Rattus norvegicus Lin54 – Protein lin-54 homolog [Q641Z1]

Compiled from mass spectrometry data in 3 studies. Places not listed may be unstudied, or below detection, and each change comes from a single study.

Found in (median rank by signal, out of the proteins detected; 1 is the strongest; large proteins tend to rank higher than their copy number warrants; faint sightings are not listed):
• bone marrow mesenchymal stromal cells; #420 of 7300 (1 study)

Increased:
• bile acid diet (1% w/w, 10 days) vs control diet — colonic epithelial cells isolated from male Wistar Munich rats — 1.4× (n=5)

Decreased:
• 3 h after oleic acid vs before treatment — lung tissue of rats — 3.3× (n=3)
• 6 h after oleic acid vs before treatment — lung tissue of rats — 2.4× (n=3)